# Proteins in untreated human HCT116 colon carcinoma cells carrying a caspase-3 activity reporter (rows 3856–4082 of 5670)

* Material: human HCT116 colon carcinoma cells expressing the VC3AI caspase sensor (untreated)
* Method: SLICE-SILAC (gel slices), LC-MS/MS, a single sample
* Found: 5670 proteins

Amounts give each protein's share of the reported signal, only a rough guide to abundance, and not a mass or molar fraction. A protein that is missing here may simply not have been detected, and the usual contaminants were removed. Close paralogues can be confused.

Rank	Symbol	Name	Amount (ppm)
3856	TAF10	Transcription initiation factor TFIID subunit 10	9
3857	ARHGEF12	Rho guanine nucleotide exchange factor 12	9
3858	MOB3A	MOB kinase activator 3A	8.9
3859	HMGB3	High mobility group protein B3	8.9
3860	TIMM8A	Mitochondrial import inner membrane translocase subunit Tim8 A	8.8
3861	RELCH	RAB11-binding protein RELCH	8.8
3862	SULT1A1/SULT1A2	Sulfotransferase 1A1	8.8
3863	APOOL	MICOS complex subunit MIC27	8.8
3864	PANK2	Pantothenate kinase 2, mitochondrial	8.8
3865	MEAF6	Chromatin modification-related protein MEAF6	8.8
3866	TMEM41B	Transmembrane protein 41B	8.8
3867	SMG9	Nonsense-mediated mRNA decay factor SMG9	8.8
3868	NME7	Nucleoside diphosphate kinase homolog 7	8.8
3869	TIA1	Cytotoxic granule associated RNA binding protein TIA1	8.8
3870	ZNHIT6	Box C/D snoRNA protein 1	8.8
3871	CHAC2	Glutathione-specific gamma-glutamylcyclotransferase 2	8.8
3872	EIF4G3	Eukaryotic translation initiation factor 4 gamma 3	8.8
3873	TRIM16	Tripartite motif-containing protein 16	8.8
3874	GSTZ1	Maleylacetoacetate isomerase	8.8
3875	P3H4	Endoplasmic reticulum protein SC65	8.7
3876	CERS6	Ceramide synthase 6	8.7
3877	PARP2	Poly [ADP-ribose] polymerase 2	8.7
3878	MOCS3	Adenylyltransferase and sulfurtransferase MOCS3	8.7
3879	FNDC3B	Fibronectin type III domain-containing protein 3B	8.7
3880	ZBTB11	Zinc finger and BTB domain-containing protein 11	8.7
3881	PDLIM2	PDZ and LIM domain protein 2	8.7
3882	RINT1	RAD50-interacting protein 1	8.7
3883	BICD2	Protein bicaudal D homolog 2	8.7
3884	HOOK3	Protein Hook homolog 3	8.7
3885	RABEP1	Rab GTPase-binding effector protein 1	8.7
3886	MRPL55	Large ribosomal subunit protein mL55	8.7
3887	CD55	Complement decay-accelerating factor	8.7
3888	RAP1A	Ras-related protein Rap-1A	8.7
3889	ABCC1	Multidrug resistance-associated protein 1	8.6
3890	TCAF1	TRPM8 channel-associated factor 1	8.6
3891	PSMG4	Proteasome assembly chaperone 4	8.6
3892	MROH1	Maestro heat-like repeat-containing protein family member 1	8.6
3893	RNF126	E3 ubiquitin-protein ligase RNF126	8.6
3894	AIDA	Axin interactor, dorsalization-associated protein	8.6
3895	BCAR1	Breast cancer anti-estrogen resistance protein 1	8.6
3896	RAB22A	Ras-related protein Rab-22A	8.6
3897	GCC1	GRIP and coiled-coil domain-containing protein 1	8.6
3898	CDK2AP1/CDK2AP2	Cyclin-dependent kinase 2-associated protein 1	8.6
3899	RAB3A	Ras-related protein Rab-3A	8.5
3900	IRS1	Insulin receptor substrate 1	8.5
3901	PPOX	Protoporphyrinogen oxidase	8.5
3902	SIKE1	Suppressor of IKBKE 1	8.5
3903	MED15	Mediator of RNA polymerase II transcription subunit 15	8.5
3904	SLC25A29	Mitochondrial basic amino acids transporter	8.5
3905	MPHOSPH6	M-phase phosphoprotein 6	8.4
3906	PSTPIP2	Proline-serine-threonine phosphatase-interacting protein 2	8.4
3907	POU2F1	POU domain, class 2, transcription factor 1	8.4
3908	ADD3	Gamma-adducin	8.4
3909	PDE6D	Retinal rod rhodopsin-sensitive cGMP 3',5'-cyclic phosphodiesterase subunit delta	8.4
3910	KMT2A	Histone-lysine N-methyltransferase 2A	8.4
3911	GUK1	Guanylate kinase	8.4
3912	CNOT2	CCR4-NOT transcription complex subunit 2	8.4
3913	HLA-E	HLA class I histocompatibility antigen, alpha chain E	8.4
3914	SP100	Nuclear autoantigen Sp-100	8.4
3915	CHAF1A	Chromatin assembly factor 1 subunit A	8.4
3916	ARFGEF1	Brefeldin A-inhibited guanine nucleotide-exchange protein 1	8.4
3917	UBXN4	UBX domain-containing protein 4	8.4
3918	CHCHD1	Small ribosomal subunit protein mS37	8.4
3919	BLOC1S1	Biogenesis of lysosome-related organelles complex 1 subunit 1	8.3
3920	TRAPPC12	Trafficking protein particle complex subunit 12	8.3
3921	ABLIM1	Actin-binding LIM protein 1	8.3
3922	ARHGEF10	Rho guanine nucleotide exchange factor 10	8.3
3923	PKP1	Plakophilin-1	8.3
3924	PHF23	PHD finger protein 23	8.3
3925	ANKLE2	Ankyrin repeat and LEM domain-containing protein 2	8.3
3926	BCKDK	Branched-chain alpha-ketoacid dehydrogenase kinase	8.3
3927	STX5	Syntaxin-5	8.3
3928	ALKBH2	DNA oxidative demethylase ALKBH2	8.3
3929	TACC1	Transforming acidic coiled-coil-containing protein 1	8.3
3930	CHLSN	Protein cholesin	8.3
3931	CLIC3	Chloride intracellular channel protein 3	8.3
3932	SREK1	Splicing regulatory glutamine/lysine-rich protein 1	8.3
3933	EIF4ENIF1	Eukaryotic translation initiation factor 4E transporter	8.3
3934	DLG5	Disks large homolog 5	8.2
3935	CDCA8	Borealin	8.2
3936	LIMD1	LIM domain-containing protein 1	8.2
3937	CALB2	Calretinin	8.2
3938	UBE2B	Ubiquitin-conjugating enzyme E2 B	8.2
3939	ALG5	Dolichyl-phosphate beta-glucosyltransferase	8.2
3940	METTL17	Ribosome assembly protein METTL17, mitochondrial	8.2
3941	MBD3	Methyl-CpG-binding domain protein 3	8.2
3942	SLC25A32	Solute carrier family 25 member 32	8.2
3943	AUH	Methylglutaconyl-CoA hydratase, mitochondrial	8.2
3944	EYA3	Protein phosphatase EYA3	8.2
3945	CD109	CD109 antigen	8.2
3946	COMMD9	COMM domain-containing protein 9	8.2
3947	ELL	RNA polymerase II elongation factor ELL	8.2
3948	GNAQ	Guanine nucleotide-binding protein G(q) subunit alpha	8.2
3949	SDR39U1	Epimerase family protein SDR39U1	8.2
3950	STING1	Stimulator of interferon genes protein	8.2
3951	CKAP2	Cytoskeleton-associated protein 2	8.1
3952	ARAP1	Arf-GAP with Rho-GAP domain, ANK repeat and PH domain-containing protein 1	8.1
3953	CLCC1	Chloride channel CLIC-like protein 1	8.1
3954	MED10	Mediator of RNA polymerase II transcription subunit 10	8.1
3955	CYFIP2	Cytoplasmic FMR1-interacting protein 2	8.1
3956	UBE2L6	Ubiquitin/ISG15-conjugating enzyme E2 L6	8.1
3957	SCAF4	SR-related and CTD-associated factor 4	8.1
3958	CUSTOS	Protein CUSTOS	8.1
3959	MAPRE3	Microtubule-associated protein RP/EB family member 3	8.1
3960	CPPED1	Serine/threonine-protein phosphatase CPPED1	8.1
3961	NAV1	Neuron navigator 1	8.1
3962	OSGEP	tRNA N6-adenosine threonylcarbamoyltransferase	8.1
3963	SRPK2	SRSF protein kinase 2	8.1
3964	HIGD1A	HIG1 domain family member 1A, mitochondrial	8.1
3965	SRCAP	Helicase SRCAP	8.1
3966	PCF11	Pre-mRNA cleavage complex 2 protein Pcf11	8.1
3967	CPNE8/CPNE5	Copine-8	8.1
3968	SAP30	Histone deacetylase complex subunit SAP30	8.1
3969	TAF6L	TAF6-like RNA polymerase II p300/CBP-associated factor-associated factor 65 kDa subunit 6L	8
3970	DNAJB14	DnaJ homolog subfamily B member 14	8
3971	CEP192	Centrosomal protein of 192 kDa	8
3972	SDC4	Syndecan-4	8
3973	NAA16	N-alpha-acetyltransferase 16, NatA auxiliary subunit	8
3974	EPHX2	Bifunctional epoxide hydrolase 2	8
3975	GEMIN2	Gem-associated protein 2	8
3976	PPP2R5A	Serine/threonine-protein phosphatase 2A 56 kDa regulatory subunit alpha isoform	8
3977	CCNC	Cyclin-C	7.9
3978	CENPF	Centromere protein F	7.9
3979	ZNF330	Zinc finger protein 330	7.9
3980	MCRIP1	Mapk-regulated corepressor-interacting protein 1	7.9
3981	LDAH	Lipid droplet-associated hydrolase	7.9
3982	C17orf75	Protein Njmu-R1	7.9
3983	TM9SF3	Transmembrane 9 superfamily member 3	7.9
3984	YIPF4	Protein YIPF4	7.9
3985	SAMD1	Sterile alpha motif domain-containing protein 1	7.9
3986	PPP1R14C	Protein phosphatase 1 regulatory subunit 14C	7.9
3987	KIFC1	Kinesin-like protein KIFC1	7.9
3988	UTP23	rRNA-processing protein UTP23 homolog	7.8
3989	METTL1	tRNA (guanine-N(7)-)-methyltransferase	7.8
3990	CDC20	Cell division cycle protein 20 homolog	7.8
3991	RNF14	E3 ubiquitin-protein ligase RNF14	7.8
3992	IBTK	Inhibitor of Bruton tyrosine kinase	7.8
3993	GTPBP3	5-taurinomethyluridine-[tRNA] synthase subunit GTPB3, mitochondrial	7.8
3994	ANAPC2	Anaphase-promoting complex subunit 2	7.8
3995	ZGPAT	Zinc finger CCCH-type with G patch domain-containing protein	7.8
3996	CREBBP	CREB-binding protein	7.7
3997	MARK3	MAP/microtubule affinity-regulating kinase 3	7.7
3998	OCRL	Inositol polyphosphate 5-phosphatase OCRL	7.7
3999	MAN2B1	Lysosomal alpha-mannosidase	7.7
4000	PRKCI	Protein kinase C iota type	7.7
4001	PPP2CB	Serine/threonine-protein phosphatase 2A catalytic subunit beta isoform	7.7
4002	DVL1P1/DVL1	Putative segment polarity protein dishevelled homolog DVL1P1	7.7
4003	ARID4B	AT-rich interactive domain-containing protein 4B	7.7
4004	NT5C3B	7-methylguanosine phosphate-specific 5'-nucleotidase	7.7
4005	VPS37A	Vacuolar protein sorting-associated protein 37A	7.7
4006	NF2	Merlin	7.7
4007	CANT1	Soluble calcium-activated nucleotidase 1	7.7
4008	TDP2	Tyrosyl-DNA phosphodiesterase 2	7.7
4009	ZMYM3	Zinc finger MYM-type protein 3	7.7
4010	CWC15	Spliceosome-associated protein CWC15 homolog	7.7
4011	PSME3IP1	PSME3-interacting protein	7.7
4012	PHKB	Phosphorylase b kinase regulatory subunit beta	7.7
4013	JMJD1C	Probable JmjC domain-containing histone demethylation protein 2C	7.7
4014	SIRT2	NAD-dependent protein deacetylase sirtuin-2	7.7
4015	SORBS3	Vinexin	7.7
4016	STX18	Syntaxin-18	7.7
4017	PARD6B	Partitioning defective 6 homolog beta	7.7
4018	ECSIT	Evolutionarily conserved signaling intermediate in Toll pathway, mitochondrial	7.7
4019	MAP3K20	Mitogen-activated protein kinase kinase kinase 20	7.6
4020	KNTC1	Kinetochore-associated protein 1	7.6
4021	DCAF11	DDB1- and CUL4-associated factor 11	7.6
4022	CHMP3	Charged multivesicular body protein 3	7.6
4023	SRGAP1	SLIT-ROBO Rho GTPase-activating protein 1	7.6
4024	ZC3H7B	Zinc finger CCCH domain-containing protein 7B	7.6
4025	PRPF39	Pre-mRNA-processing factor 39	7.6
4026	CDC37L1	Hsp90 co-chaperone Cdc37-like 1	7.6
4027	PUDP	Pseudouridine-5'-phosphatase	7.6
4028	EPB41L1	Band 4.1-like protein 1	7.6
4029	BLOC1S3	Biogenesis of lysosome-related organelles complex 1 subunit 3	7.5
4030	NEDD4L	E3 ubiquitin-protein ligase NEDD4-like	7.5
4031	FADD	FAS-associated death domain protein	7.5
4032	MRTFB	Myocardin-related transcription factor B	7.5
4033	KCTD10	BTB/POZ domain-containing adapter for CUL3-mediated RhoA degradation protein 3	7.5
4034	PHKA1	Phosphorylase b kinase regulatory subunit alpha, skeletal muscle isoform	7.5
4035	EIF4EBP2	Eukaryotic translation initiation factor 4E-binding protein 2	7.5
4036	ARIH2	E3 ubiquitin-protein ligase ARIH2	7.5
4037	POGLUT1	Protein O-glucosyltransferase 1	7.5
4038	CLP1	Polyribonucleotide 5'-hydroxyl-kinase Clp1	7.5
4039	TACC3	Transforming acidic coiled-coil-containing protein 3	7.5
4040	SMC5	Structural maintenance of chromosomes protein 5	7.5
4041	NMNAT1	Nicotinamide/nicotinic acid mononucleotide adenylyltransferase 1	7.5
4042	GTF2H1	General transcription factor IIH subunit 1	7.5
4043	TPM1	Tropomyosin alpha-1 chain	7.4
4044	MYD88	Myeloid differentiation primary response protein MyD88	7.4
4045	CACUL1	CDK2-associated and cullin domain-containing protein 1	7.4
4046	DPH1	2-(3-amino-3-carboxypropyl)histidine synthase subunit 1	7.4
4047	KIF23	Kinesin-like protein KIF23	7.4
4048	DLG3	Disks large homolog 3	7.4
4049	GRIPAP1	GRIP1-associated protein 1	7.4
4050	FN3K	Fructosamine-3-kinase	7.4
4051	ARL6IP4	ADP-ribosylation factor-like protein 6-interacting protein 4	7.4
4052	RWDD1	RWD domain-containing protein 1	7.3
4053	POLR3H	DNA-directed RNA polymerase III subunit RPC8	7.3
4054	TTI2	TELO2-interacting protein 2	7.3
4055	TXNDC9	Thioredoxin domain-containing protein 9	7.3
4056	MYO5B	Unconventional myosin-Vb	7.3
4057	STOM	Stomatin	7.3
4058	ERLEC1	Endoplasmic reticulum lectin 1	7.3
4059	DNAJC1	DnaJ homolog subfamily C member 1	7.3
4060	SELENOS	Selenoprotein S	7.3
4061	VPS35L	VPS35 endosomal protein-sorting factor-like	7.3
4062	ADIRF	Adipogenesis regulatory factor	7.3
4063	POLG2	DNA polymerase subunit gamma-2	7.3
4064	PCNT	Pericentrin	7.3
4065	SH2D4A	SH2 domain-containing protein 4A	7.3
4066	BABAM1	BRISC and BRCA1-A complex member 1	7.3
4067	IKBKG	NF-kappa-B essential modulator	7.3
4068	DUS3L	tRNA-dihydrouridine(47) synthase [NAD(P)(+)]-like	7.3
4069	EPB41	Protein 4.1	7.3
4070	SDC1	Syndecan-1	7.2
4071	HID1	Protein HID1	7.2
4072	VPS26C	Vacuolar protein sorting-associated protein 26C	7.2
4073	VPS11	Vacuolar protein sorting-associated protein 11 homolog	7.2
4074	POLA2	DNA polymerase alpha subunit B	7.2
4075	STX8	Syntaxin-8	7.2
4076	TMED3	Transmembrane emp24 domain-containing protein 3	7.2
4077	RSBN1	Lysine-specific demethylase 9	7.2
4078	CPNE2	Copine-2	7.2
4079	GINS4	DNA replication complex GINS protein SLD5	7.2
4080	MPHOSPH8	M-phase phosphoprotein 8	7.2
4081	LRRC42	Leucine-rich repeat-containing protein 42	7.1
4082	MAP2K7	Dual specificity mitogen-activated protein kinase kinase 7	7.1